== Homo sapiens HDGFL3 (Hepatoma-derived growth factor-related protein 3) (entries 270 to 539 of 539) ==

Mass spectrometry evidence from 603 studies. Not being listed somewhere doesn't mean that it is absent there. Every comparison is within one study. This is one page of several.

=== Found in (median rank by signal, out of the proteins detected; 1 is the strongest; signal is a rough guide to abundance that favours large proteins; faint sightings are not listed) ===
peripheral blood mononuclear cells  no. 3100 of 6300 (3 studies, 2500 to 3400)
SNU-423 cells  no. 3200 of 6600 (1 study)
HGEK-16 gingival keratinocytes (Homo sapiens with Aggregatibacter actinomycetemcomitans)  no. 2300 of 3300 (1 study)
left atrium  no. 2900 of 5300 (1 study)
A375 cells  no. 3400 of 7400 (4 studies, 2700 to 3900)
naive T cells  no. 2900 of 5400 (1 study)
OVCAR-8 cells  no. 3200 of 6300 (2 studies, 2900 to 3400)
skin fibroblasts  no. 3000 of 5700 (3 studies, 2300 to 5300)
HEK293 Flp-In cells  no. 3700 of 8400 (1 study)
HGEK-16 gingival keratinocytes (Homo sapiens with Aggregatibacter aphrophilus)  no. 2300 of 3300 (1 study)
BT-549 cells  no. 3400 of 7200 (2 studies, 3200 to 3700)
HLE-B3 cells  no. 2800 of 4600 (1 study)
HMC3 cells  no. 3700 of 8100 (2 studies, 3400 to 3900)
ovarian clear cell carcinoma cells  no. 3200 of 6100 (1 study)
prostate cancer cells  no. 3700 of 8400 (2 studies, 3700 to 3800)
MDA-MB-231 cells  no. 3400 of 6800 (10 studies, middle half 3300 to 3600)
GAMG cells  no. 3400 of 7000 (2 studies, 3000 to 3900)
skin  no. 2500 of 3700 (3 studies, 880 to 2700)
kidney tubular epithelial cells  no. 4000 of 9200 (1 study)
WaGa cells (Homo sapiens with Merkel cell polyomavirus)  no. 2600 of 4000 (1 study)
SU.86.86 cells  no. 3700 of 7900 (1 study)
neural stem cells  no. 3800 of 8400 (2 studies, 2300 to 5400)
NALM-6 cells  no. 3800 of 8100 (1 study)
SW620 cells  no. 3500 of 7200 (2 studies, 2900 to 4200)
kidney tubulointerstitium  no. 3400 of 6800 (1 study)
Flp-In 293 cells  no. 3700 of 7700 (1 study)
NCI-H2030 cells  no. 3100 of 5600 (2 studies, 3100 to 3200)
lung microvascular endothelial cells  no. 2800 of 4600 (1 study)
WM239A cells  no. 3600 of 7200 (1 study)
dermal lymphatic endothelial cells  no. 2900 of 4600 (1 study)
HFFF-TERT fibroblasts (Homo sapiens with Human betaherpesvirus 5)  no. 3500 of 7000 (2 studies, 3000 to 4100)
HEL92.1.7 cells  no. 3300 of 5800 (1 study)
Huh7 xenograft tumor (Homo sapiens with Mus musculus)  no. 2800 of 4400 (1 study)
skin-derived mast cells  no. 2700 of 4100 (1 study)
LM3 cells  no. 3100 of 5300 (1 study)
hTERT RPE-1 cells  no. 3800 of 7800 (2 studies, 3500 to 4100)
N/TERT-1 keratinocytes  no. 3600 of 6900 (1 study)
breast tumor  no. 3500 of 6700 (1 study)
right atrium  no. 3100 of 5200 (2 studies, 2700 to 3600)
mesenchymal stem cells  no. 3400 of 6300 (1 study)
A549-ACE2 cells  no. 3300 of 5700 (3 studies, 3200 to 3500)
kidney tubules  no. 3000 of 5000 (1 study)
BT-474 cells  no. 3400 of 6100 (3 studies, 2800 to 3900)
HaCaT cells (Homo sapiens with Human alphaherpesvirus 1)  no. 3500 of 6600 (1 study)
T47D cells  no. 3600 of 6900 (1 study)
SW480 cells  no. 3900 of 7900 (5 studies, 2300 to 4800)
fibroblasts  no. 3700 of 7000 (4 studies, 2300 to 4700)
colon mucosa  no. 3100 of 4900 (1 study)
A549 cells  no. 3700 of 7100 (16 studies, middle half 3000 to 4000)
embryoid bodies  no. 3800 of 7200 (1 study)
hepatic stellate cells  no. 3600 of 6400 (1 study)
SKM-1 cells  no. 3500 of 6000 (1 study)
22Rv1 cells  no. 3300 of 5500 (4 studies, 3200 to 3800)
Caco-2 cells  no. 3800 of 7400 (1 study)
NCI-H1975 cells  no. 4000 of 7900 (1 study)
iPSC-derived cardiomyocyte differentiation culture  no. 3000 of 4400 (1 study)
Caco-2 cells (Homo sapiens with Severe acute respiratory syndrome coronavirus 2)  no. 3900 of 7400 (1 study)
PC-3 cells  no. 3800 of 7000 (6 studies, 2500 to 4900)
melanoma  no. 3900 of 7300 (3 studies, 1800 to 4200)
TEX cells  no. 3800 of 6800 (1 study)
U937 cells  no. 3900 of 7300 (1 study)
A549-ACE2 cells (Homo sapiens with Severe acute respiratory syndrome coronavirus 2)  no. 3300 of 5200 (3 studies, 3100 to 3400)
Mast97 cells  no. 4300 of 8700 (1 study)
pleura  no. 3500 of 5500 (1 study)
esophagus  no. 3600 of 5900 (2 studies, 3400 to 3800)
OV81.2 cells  no. 4000 of 7200 (1 study)
HT-1080 cells  no. 4300 of 8200 (3 studies, 2400 to 5700)
PNT1A cells  no. 3500 of 5300 (1 study)
T-REx-293 cells  no. 4000 of 7100 (2 studies, 3300 to 4800)
microglia  no. 4100 of 7200 (1 study)
DLD-1 cells  no. 4600 of 9300 (2 studies, 3900 to 5400)
K562 cells  no. 4000 of 6900 (9 studies, middle half 3700 to 4200)
tumor pericytes  no. 3700 of 5600 (1 study)
MAST109 cells  no. 4600 of 8700 (1 study)
H1299 cells  no. 4200 of 7300 (3 studies, 1400 to 4800)
NCI-H660 cells  no. 4800 of 9500 (1 study)
fibroblasts (Homo sapiens with Human betaherpesvirus 5)  no. 4100 of 6900 (1 study)
cholangiocytes  no. 4300 of 7500 (1 study)
lymphoma cell lines  no. 4800 of 9100 (1 study)
SK-MEL-2 cells  no. 4000 of 6600 (1 study)
PEO1 cells  no. 4000 of 6300 (1 study)
PSN1 cells  no. 4700 of 8900 (1 study)
fibroblasts (Homo sapiens with human cytomegalovirus)  no. 4100 of 6600 (1 study)
KCNR cells  no. 4700 of 8700 (1 study)
A549 cells (Homo sapiens with Influenza B virus)  no. 3700 of 5300 (1 study)
HFFF-TERT fibroblasts (Homo sapiens with human cytomegalovirus)  no. 4400 of 7300 (1 study)
iPSC-derived midbrain progenitor cells  no. 4200 of 6700 (1 study)
HaCaT cells  no. 4400 of 7500 (4 studies, 1100 to 5300)
BJ-5ta cells  no. 4200 of 6400 (1 study)
MEL202 R625G-DEG cells  no. 4700 of 7900 (1 study)
COR-L24 cells  no. 4800 of 8500 (1 study)
RS4;11 cells  no. 4000 of 5800 (1 study)
SET-2 cells  no. 4100 of 5900 (1 study)
PANC-1 cells  no. 4600 of 7500 (4 studies, 3600 to 5600)
1321N1 cells  no. 5600 of 11000 (1 study)
fibroblasts (Homo sapiens with Murine respirovirus)  no. 4600 of 7300 (1 study)
NCI-H929 cells  no. 5100 of 8500 (1 study)
LNCaP cells  no. 4600 of 6600 (3 studies, 2700 to 5200)
A-498 cells  no. 4900 of 7400 (1 study)
A549-hACE2 cells (Homo sapiens with Severe acute respiratory syndrome coronavirus 2)  no. 4700 of 6700 (1 study)
A549-hACE2 cells  no. 4700 of 6700 (1 study)
SW1463 cells  no. 5300 of 8600 (1 study)
293T cells  no. 5100 of 7600 (1 study)
OVCAR-3 cells  no. 5500 of 8700 (2 studies, 4100 to 6800)
IMR-90 cells  no. 5100 of 7500 (1 study)
gastric cancer cell lines  no. 5100 of 7500 (1 study)
293T cells (Homo sapiens with Severe acute respiratory syndrome coronavirus 2)  no. 5200 of 7600 (1 study)
MDA-MB-468 cells  no. 6600 of 11000 (1 study)
MIA PaCa-2 cells  no. 5900 of 8600 (1 study)
trophectoderm-like cells  no. 6000 of 8600 (1 study)
D283 Med cells  no. 6600 of 9600 (1 study)

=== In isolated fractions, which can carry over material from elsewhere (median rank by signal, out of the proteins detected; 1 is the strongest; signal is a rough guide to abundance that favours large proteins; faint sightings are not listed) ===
spinal microtissues, culture medium  no. 200 of 830 (1 study)
RPE1 cells, DNA-protein cross-links  no. 330 of 2200 (1 study)
KU812 cells, RNA-binding proteome  no. 280 of 1400 (1 study)
retina, extracellular vesicles  no. 290 of 1300 (1 study)
brain microvessels, microvessels  no. 380 of 1600 (1 study)
aorta, heparin cation exchange peak  no. 420 of 1900 (1 study)
SW480 cells, culture medium  no. 820 of 5100 (1 study)
HAP1 cells, nucleus  no. 610 of 2400 (1 study)
HPDE cells, culture medium  no. 560 of 2000 (1 study)
engineered vascular tissue, ECM-enriched extract (guanidine)  no. 1300 of 7800 (1 study)
iPSC-derived cardiac fibroblast matrix, decellularized extracellular matrix  no. 1100 of 5700 (1 study)
U2OS cells, chromatin  no. 1100 of 4400 (2 studies, 740 to 1400)
IMR-90 cells, soluble fraction  no. 1500 of 7100 (1 study)
retina, lysis buffer extract  no. 1300 of 4400 (1 study)
cerebral cortex, microvessels  no. 1800 of 6100 (1 study)

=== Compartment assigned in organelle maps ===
nucleus  NCI-H1568 cells, NCI-H1975 cells, NCI-H2009 cells, NCI-H727 cells, HEK293 cells
chromatin  U2OS cells, A549 cells

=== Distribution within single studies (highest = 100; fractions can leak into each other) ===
prostate cancer cell lines 100, thyroid cancer cells 90, autonomic ganglia cancer cell lines 79, ovary cancer cell lines 62, down to stomach cancer cell lines 6
HCC1599 cells 100, SUM185PE cells 84, MDA-MB-453 cells 46, BT-549 cells 44, down to HCC2157 cells 12
cortical neurons 100, neural progenitor cells 5, induced pluripotent stem cells 3
Kupffer cells 100, liver sinusoidal endothelial cells 36, hepatic stellate cells 24
induced pluripotent stem cells 100, RKO cells 4, HT-29 cells 2
embryoid bodies 100, embryonic stem cells 66, foreskin fibroblasts 43
SK-MEL-1 cells 100, SK-MEL-3 cells 95, RPMI-7951 cells 84, A375 cells 60, down to G-361 cells 45
TALL-104 cells 100, COG-LL-402h cells 80, Kasumi-9 cells 80, MHH-CALL-2 cells 71, down to COG-LL-394h cells 7
TT cells 100, SU.86.86 cells 58, COR-L24 cells 43, KYSE-270 cells 3
RPE1 cells 100, U2OS cells 92, HEK293T cells 73, HCT116 cells 3
MCF7 cells 100, LPS141 cells 74, SK-MEL-147 cells 70, NCI-H2030 cells 52, down to NCI-H1975 cells 16
Jurkat cells 100, U2OS cells 80, HEK293 cells 63, LNCaP cells 53, down to RKO cells 2
GIN28 cells 100, astrocytes 79, GIN8 cells 77, GIN31 cells 49
fractions of neural stem cells: nucleus 100, whole 6, cytosol 3

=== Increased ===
interferon alpha (500 U/mL, 16 h) vs untreated, in eGFP-expressing cells [human A549 cells with doxycycline-induced expression of a V5-tagged protein]: quantified only in eGFP IFN (n=3)
SARS-CoV-2 infection vs mock [primary human brain astrocytes cultured from healthy cortical tissue]: 1.4× (n=3)
HIV-1 and SARS-CoV-2 co-infection vs mock [primary human brain astrocytes cultured from healthy cortical tissue]: 1.7× (n=3)
day 25 vs day 0 of differentiation [human cerebral organoids derived from stem cells]: 1.6× (n=4)
day 43 vs day 0 of differentiation [human cerebral organoids derived from stem cells]: 1.6× (n=4)
day 70 vs day 0 of differentiation [human cerebral organoids derived from stem cells]: 2.1× (n=4)
day 120 vs day 0 of differentiation [human cerebral organoids derived from stem cells]: 2.1× (n=4)
neurons vs neural progenitor cells [cortical neurons differentiated from human induced pluripotent stem cells vs neural progenitor cells differentiated from human induced pluripotent stem cells]: 18× (n=6)
cortical organoids (IDMA medium) vs undifferentiated iPSCs [10-week cortical organoids differentiated from human induced pluripotent stem cells vs human induced pluripotent stem cells (UCLiOO017-A-1 line)]: 4.7× (n=3)
cortical organoids (BrainPhys medium) vs undifferentiated iPSCs [10-week cortical organoids differentiated from human induced pluripotent stem cells vs human induced pluripotent stem cells (UCLiOO017-A-1 line)]: 2.3× (n=3)
Torin vs DMSO [cultured human cells (FamC set)]: 1.4× (n=4)
14 days of differentiation (PBS) vs undifferentiated [human neural stem cells differentiated in culture for 14 days vs human neural stem cells in culture]: 2× (n=3)
30 days of differentiation vs undifferentiated stem cells [human neocortex-derived neuroepithelial stem cell cultures]: 9.4× (n=3)
60 days of differentiation vs undifferentiated stem cells [human neocortex-derived neuroepithelial stem cell cultures]: 9× (n=3)
90 days of differentiation vs undifferentiated stem cells [human neocortex-derived neuroepithelial stem cell cultures]: 5.8× (n=3)
120 days of differentiation vs undifferentiated stem cells [human neocortex-derived neuroepithelial stem cell cultures]: 3.8× (n=2)
embryoid body differentiation vs undifferentiated stem cells [embryoid bodies differentiated from human H9 embryonic stem cells vs human H9 embryonic stem cells]: 1.5× (n=3)
Barth syndrome vs non-failing donors [left ventricular heart tissue of humans]: 1.9× (n=13)
MRPS27 knockout vs wild type [human HEK293 cells]: 1.9× (n=4)
chronic heat stress 39 °C for 1 day vs 37 °C, wild type [human HEK293T cells]: 1.7× (n=3)
chronic heat stress 39 °C for 1 day vs 37 °C, Hsp90β knockout [human HEK293T cells]: 1.5× (n=3)
chronic heat stress 39 °C for 4 days vs 37 °C, Hsp90β knockout [human HEK293T cells]: 1.8× (n=3)
venetoclax-azacitidine resistant subline vs parental [human HL-60 acute myeloid leukemia cells]: quantified only in resistant (n=4)
narciclasine (24 h) vs DMSO [human HMC3 microglial cells]: 1.6× (n=3)
Ngn2-induced neurons (18 days) vs hiPSCs [human hiPSC-derived Ngn2-induced neurons vs human hiPSCs]: 4.9× (n=2)
day 8 vs day 0 of neuronal differentiation [H9 human embryonic stem cells differentiating into induced neurons by NGN2 induction]: 1.9× (n=2)
day 10 vs day 0 of neuronal differentiation [H9 human embryonic stem cells differentiating into induced neurons by NGN2 induction]: 2.1× (n=2)
day 12 vs day 0 of neuronal differentiation [H9 human embryonic stem cells differentiating into induced neurons by NGN2 induction]: 2.4× (n=2)
9 days of differentiation vs undifferentiated iPSCs [human iPSC-derived NGN2-induced glial-free excitatory neurons (igNeurons) differentiated from iPSCs]: quantified only in Day 9 (n=3)
day 15 vs day 9 of differentiation [human iPSC-derived NGN2-induced glial-free excitatory neurons (igNeurons) differentiated from iPSCs]: 1.9× (n=3)
day 40 neurons vs undifferentiated iPSCs [human iPSC-derived NGN2-induced glial-free excitatory neurons (igNeurons) differentiated from iPSCs]: quantified only in Day 40 (n=3)
day 7 of neuronal induction vs undifferentiated iPSCs [human iPSC-derived cells carrying doxycycline-inducible NGN2, cultured feeder-free]: 2.8× (n=3)
day 14 of neuronal induction vs undifferentiated iPSCs [human iPSC-derived cells carrying doxycycline-inducible NGN2, cultured feeder-free]: 2.8× (n=3)
iPSC 201B7 vs parental dermal fibroblasts [human induced pluripotent stem cells 201B7 vs human dermal fibroblasts HDF1388 in culture]: 9.1× (n=3)
day 60 vs day 5 of maturation, cTnC D65A mutant [human iPSC-derived cardiomyocytes]: 2.5× (n=3)
day 3 of neuronal differentiation vs undifferentiated iPSCs [human KOLF2.1J iPSCs differentiated into neurons in culture]: 1.6× (n=5)
day 7 of neuronal differentiation vs undifferentiated iPSCs [human KOLF2.1J iPSCs differentiated into neurons in culture]: 3.1× (n=5)
day 10 of neuronal differentiation vs undifferentiated iPSCs [human KOLF2.1J iPSCs differentiated into neurons in culture]: 4.3× (n=5)
day 14 of neuronal differentiation vs undifferentiated iPSCs [human KOLF2.1J iPSCs differentiated into neurons in culture]: 5.3× (n=5); this study has 2 more such comparisons
day 7 of differentiation vs day 0 iPSCs [human Ff-I01 iPSCs differentiated into hepatocyte-like cells in 2D culture]: 1.5× (n=3)
day 9 of differentiation vs day 0 iPSCs [human Ff-I01 iPSCs differentiated into hepatocyte-like cells in 2D culture]: 1.9× (n=3)
day 11 of differentiation vs day 0 iPSCs [human Ff-I01 iPSCs differentiated into hepatocyte-like cells in 2D culture]: 1.6× (n=3)
PMA vs untreated, in SNORD91A-inactivated cells [human K562 cells with SNORD91A gene inactivated]: 1.5× (n=4)
differentiation day 1 (24 h) vs proliferating myoblasts (day -1) [immortalized human KM155C25 skeletal muscle satellite cells]: 1.5× (n=3)
differentiation day 2 (48 h) vs proliferating myoblasts (day -1) [immortalized human KM155C25 skeletal muscle satellite cells]: 1.5× (n=3)
differentiation day 3 (72 h) vs proliferating myoblasts (day -1) [immortalized human KM155C25 skeletal muscle satellite cells]: 1.5× (n=3)
differentiation day 4 (96 h) vs proliferating myoblasts (day -1) [immortalized human KM155C25 skeletal muscle satellite cells]: 1.4× (n=3)
compound T (48 h) vs DMSO [human LNCaP cells]: 1.5× (n=3)
day 15 of differentiation vs day 0, wild type [human LUHMES cells differentiated towards neurons in culture]: 5.9× (n=3)
TGF-β1 (10 days) vs untreated [human MCF10A cells]: 1.3× (n=2)
co-culture with neural progenitor cells vs spheroids alone [human MCF-7 breast cancer cells FACS-sorted from 3D spheroids]: 2.5× (n=4)
long-term estrogen-deprived (LTED) vs parental, both serum-starved and unstimulated [human MCF7 breast cancer cells]: 1.8× (n=3)
long-term estrogen-deprived (LTED) cells in their own estrogen-free medium vs parental cells in normal medium [human MCF7 breast cancer cells]: 1.7× (n=3)
5 uM brequinar (24 h) vs DMSO [human PaTu-8988T pancreatic cancer cells]: 1.4× (n=3)
day 3 vs day 0 of neuronal induction, 2D culture [human ReNcell neural stem cells differentiated into neurons]: 1.8× (n=2)
day 8 vs day 0 of neuronal induction, 2D culture [human ReNcell neural stem cells differentiated into neurons]: 2.5× (n=2)
day 18 vs day 0 of neuronal induction, 2D culture [human ReNcell neural stem cells differentiated into neurons]: 1.9× (n=2)
day 3 vs day 0 of neuronal induction, 3D culture [human ReNcell neural stem cells differentiated into neurons]: 1.4× (n=2)
KSFM vs MEM culture medium in RWPE-1 cells [human RWPE-1 benign prostate epithelial cells]: 1.6× (n=3)
10 µM TBBPA vs DMSO (8 days) [in vitro differentiated human SGBS adipocytes]: 1.8× (n=4)
retinoic acid (7 days) vs vehicle [human SH-SY5Y neuroblastoma cells]: 2.3× (n=3)
differentiated vs undifferentiated, wild type [human SH-SY5Y neuroblastoma cells]: 3× (n=3)
differentiation for 10 days vs undifferentiated, wild type [human SH-SY5Y neuroblastoma cells]: 1.7× (n=3)
synovial sarcoma vs undifferentiated pleomorphic sarcoma [formalin-fixed paraffin-embedded soft tissue sarcoma tumours from patients]: 2.1× (n=8)
4 days vs 0 min of differentiation [human pluripotent stem cells differentiating into cerebral organoids]: 1.4× (n=4)
8 days vs 0 min of differentiation [human pluripotent stem cells differentiating into cerebral organoids]: 1.5× (n=4)
early-onset Alzheimer's disease vs age-matched cognitively unimpaired younger controls [post-mortem middle temporal lobe grey matter from human donors]: 1.8× (n=11)
Sertoli cell only syndrome vs obstructive azoospermia with normal spermatogenesis [formalin-fixed paraffin-embedded testis biopsies from men with azoospermia]: 4.1× (n=9)
temozolomide for 6 days vs untreated [human U251 glioblastoma cells under continuous temozolomide treatment]: 2× (n=5)
DON plus prostratin vs untreated [human U937 promonocytic cells]: 1.3× (n=3)
TBXT-inhibiting DARPin D4 vs control DARPin E3_5, both with non-targeting sgRNA [human UM-Chor1 chordoma cells expressing Cas9]: 1.8× (n=3)
TA shRNA knockdown vs wild type (10 days) [human WaGa Merkel cell carcinoma cells]: 1.5× (n=3)

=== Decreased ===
22Rv1 prostate cancer cells vs benign RWPE-1 cells, both in MEM [human 22Rv1 prostate cancer cells vs human RWPE-1 benign prostate epithelial cells]: 1.9× (n=3)
BRAF-inhibitor-resistant A375R vs parental A375, both DMSO-treated [BRAF-inhibitor-resistant human A375R melanoma cells selected with PLX4032 vs human A375 melanoma cells]: 1.9× (n=4)
adrenocortical tumour vs normal adrenal tissue [adrenal gland tissue from children]: 2.1× (n=32)
EBV infection (2 days) vs uninfected [primary B cells isolated from human peripheral blood and cultured]: 1.4× (n=3)
EBV infection (4 days) vs uninfected [primary B cells isolated from human peripheral blood and cultured]: 2.1× (n=3)
EBV infection (7 days) vs uninfected [primary B cells isolated from human peripheral blood and cultured]: 1.7× (n=3)
triple-negative breast tumor vs matched adjacent non-tumor tissue [surgically resected breast tissue from patients with triple-negative breast cancer]: 1.8× (n=9)
schizophrenia patient-derived vs healthy control-derived [cerebral organoids (35-40 days in vitro) differentiated from human induced pluripotent stem cells]: 1.4× (n=8)
rosiglitazone vs solvent control [adipocytes differentiated in culture from stromal vascular fraction cells of human subcutaneous adipose tissue]: 1.8× (n=7)
MG132 vs DMSO in complete medium [human HEK293T cells]: 1.6× (n=4)
MG132 vs DMSO in cysteine-free medium [human HEK293T cells]: 2.2× (n=4)
ATG12 knockout vs wild type [day-12 induced neurons derived from human H9 embryonic stem cells]: 1.3× (n=3)
day 17 of differentiation vs day 0 iPSCs [human Ff-I01 iPSCs differentiated into hepatocyte-like cells in 2D culture]: 1.6× (n=2)
day 21 of differentiation vs day 0 iPSCs [human Ff-I01 iPSCs differentiated into hepatocyte-like cells in 2D culture]: 2.1× (n=3)
imatinib-resistant ImR vs parental K562, both drug-free [human K562 chronic myeloid leukemia cells and their imatinib-resistant derivative ImR]: 1.6× (n=4)
hepatocellular carcinoma vs intrahepatic cholangiocarcinoma on normal liver [fresh-frozen tumour tissue from patients with liver or bile duct cancers]: 3.4× (n=6)
lung tumor vs normal tumor-adjacent tissue [lung tissue of non-small cell lung cancer patients]: 1.9× (n=25)
long-term zinc treatment vs untreated [human PC-3 prostate cancer cells]: 2× (n=3)
48 h after enzymatic dissociation vs undissociated monolayer [human induced pluripotent stem cell-derived retinal pigment epithelium monolayers]: 1.4× (n=3)
palbociclib alone (enlarged) vs palbociclib plus Torin1 for 6 days [human RPE1 cells arrested in G1 with palbociclib]: 2.1× (n=3)
enlarged cells vs contact-inhibited cells, both in palbociclib for 6 days [human RPE1 cells arrested in G1 with palbociclib]: 2.4× (n=3)
rosiglitazone vs DMSO (8 days) [in vitro differentiated human SGBS adipocytes]: 1.5× (n=3)

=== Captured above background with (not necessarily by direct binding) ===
organic solvent extraction followed by Ti4+-IMAC capture vs total cell lysate [human 293T cells]: quantified only in Ti4+-IMAC capture (n=3)
nucleosome pull-down vs empty beads [streptavidin-bead pull-downs from human HEK293T cell lysate]: quantified only in nucleosome (n=3)
chromatosome (unmodified H1.2) pull-down vs empty beads [streptavidin-bead pull-downs from human HEK293T cell lysate]: quantified only in chromatosome unmodified (n=3)

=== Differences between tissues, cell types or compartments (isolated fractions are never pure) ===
density fraction 4 (endo-lysosomal-enriched EVs) vs fraction 1 (plasma membrane-enriched EVs) [extracellular vesicles isolated by density gradient from postmortem brain tissue of individuals with Alzheimer's disease]: 2× lower (n=8)
density fraction 7 (mitochondria-enriched EVs) vs fraction 4 (endo-lysosomal-enriched EVs) [extracellular vesicles isolated by density gradient from postmortem brain tissue of individuals with Alzheimer's disease]: 2.5× lower (n=8)
density fraction 8 vs fraction 1 [extracellular vesicles isolated by density gradient from postmortem brain tissue of individuals with Alzheimer's disease]: 5.5× lower (n=5)
nucleus vs cytosol, resting cells [Homo sapiens CD4+ T cells]: 1.8× higher (n=3)
cortical plate vs ventricular zone [microdissected layers of human developing neocortex]: 2.9× higher (n=4, technical repeats)
foreskin fibroblasts vs H9 embryonic stem cells [Homo sapiens]: 1.5× lower (n=3)
nuclear vs cytoplasmic fraction, mock-infected [Homo sapiens foreskin fibroblasts]: 1.6× higher (n=3)
hepatic stellate cells vs hepatocytes [Homo sapiens]: quantified only in Stellate cells (n=3)
HT-29 cells vs iPSCs [Homo sapiens]: 48× lower (n=3)
HUVECs vs iPSCs [Homo sapiens]: 3.2× lower (n=3)
neurites vs somata, wild-type ZNF804A [Homo sapiens iPSC-derived cortical neurons]: 2.1× lower (n=5)
CD44-negative GLAST-negative oligodendrocyte-like cells vs CD44-positive GLAST-positive astrocyte-like cells [sorted cells of the IDH1-mutant astrocytoma-derived line LGG275 after growth factor withdrawal]: 2.1× higher (n=3)
nucleus vs whole cell input [human neural stem cells]: 17× higher (n=4)
nucleus vs cytosol [human neural stem cells]: 29× higher (n=4)
hSYN1::dTomato+ neurons vs SOX2::EGFP+ progenitors at day 40 [Homo sapiens]: 2.2× higher (n=3)
hSYN1::dTomato+ neurons vs SOX2::EGFP+ progenitors at day 60 [Homo sapiens]: 1.8× higher (n=3)
hSYN1::dTomato+ neurons vs SOX2::EGFP+ progenitors at day 90 [Homo sapiens]: 2× higher (n=3)
hSYN1::dTomato+ neurons vs SOX2::EGFP+ progenitors at day 120 [Homo sapiens]: 1.9× higher (n=3)
ductal organoids vs exocrine tissue [Homo sapiens]: 4.6× lower (n=2)
islets vs exocrine tissue, non-pregnant [Homo sapiens]: 2.6× higher (n=6)
RKO cells vs iPSCs [Homo sapiens]: 27× lower (n=3)

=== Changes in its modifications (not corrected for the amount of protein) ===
K141 acetylation (Q9Y3E1): MS-275 (3 µM, 6 h) vs untreated [human HAP1 cells]: 1.4× higher (n=3)
K141 acetylation (Q9Y3E1): MS-275 (3 µM, 24 h) vs untreated [human HAP1 cells]: 2.6× higher (n=3)
K141 acetylation (Q9Y3E1): HDAC2 knockout with catalytically inactive HDAC2 vs wild type [human HAP1 cells]: 1.7× higher (n=3)
S121 and/or S122 phosphorylation (Q9Y3E1): 2 µM rosiglitazone vs solvent control [differentiated human SGBS adipocytes at day 12]: quantified only in solvent (n=4)
S162 phosphorylation (Q9Y3E1): 8 days vs 0 min of differentiation [human pluripotent stem cells differentiating into cerebral organoids]: 1.6× higher (n=4)
S178 phosphorylation (Q9Y3E1): monkeypox virus infection (24 h) vs mock [human foreskin fibroblast HFF-1 cells]: 2.3× higher (n=5)
S178 phosphorylation (Q9Y3E1): 8 days vs 0 min of differentiation [human pluripotent stem cells differentiating into cerebral organoids]: 1.5× higher (n=4)
S179 phosphorylation (Q9Y3E1): copanlisib (24 h) vs vehicle control (24 h) [human pancreatic ductal adenocarcinoma cells]: 1.7× higher (n=3)
S179 phosphorylation (Q9Y3E1): copanlisib plus subasumstat (24 h) vs vehicle control (24 h) [human pancreatic ductal adenocarcinoma cells]: 1.9× higher (n=3)
S180 phosphorylation (Q9Y3E1): copanlisib plus subasumstat (24 h) vs vehicle control (24 h) [human pancreatic ductal adenocarcinoma cells]: 1.9× higher (n=3)